## gyrB – DNA gyrase subunit B, Helicobacter pylori [Q9ZLX3]

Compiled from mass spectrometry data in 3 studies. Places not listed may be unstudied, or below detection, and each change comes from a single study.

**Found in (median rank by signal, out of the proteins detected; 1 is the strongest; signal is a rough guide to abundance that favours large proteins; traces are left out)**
- cultured cells | #340 of 1100 (3 studies, 170 to 510)

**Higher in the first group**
- trypsin shaving vs no trypsin, 10 min, unfixed cells — shaving supernatant of live Helicobacter pylori strain J99 cells — 6x (n=4)
- trypsin shaving vs no trypsin, 20 min, unfixed cells — shaving supernatant of live Helicobacter pylori strain J99 cells — 4.9x (n=4)
- trypsin shaving vs no trypsin, 30 min, unfixed cells — shaving supernatant of live Helicobacter pylori strain J99 cells — 5.2x (n=4)
- trypsin shaving vs no trypsin, 10 min, PFA-fixed cells — shaving supernatant of live Helicobacter pylori strain J99 cells — 2.8x (n=4); this study has 2 more such comparisons